**rps27a – Ubiquitin-ribosomal protein eS31 fusion protein, Danio rerio**

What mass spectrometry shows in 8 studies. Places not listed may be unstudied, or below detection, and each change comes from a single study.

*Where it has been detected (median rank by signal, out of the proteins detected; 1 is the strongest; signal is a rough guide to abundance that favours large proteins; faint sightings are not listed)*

PAC2 cells — no. 20 of 6400 (1 study)
sperm — no. 37 of 4700 (1 study)
larval trunk — no. 46 of 5700 (1 study)
testis — no. 59 of 1100 (1 study)
atrium — no. 170 of 5300 (1 study)
ventricle — no. 210 of 5000 (1 study)
liver — no. 100 of 700 (1 study)
larva — no. 280 of 1300 (1 study)
telencephalon — no. 280 of 700 (1 study)
medulla oblongata — no. 290 of 580 (1 study)

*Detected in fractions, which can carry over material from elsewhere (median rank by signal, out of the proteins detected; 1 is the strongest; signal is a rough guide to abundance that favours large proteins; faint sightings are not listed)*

lens, nucleus — no. 63 of 1500 (1 study)
lens, cortex — no. 71 of 1600 (1 study)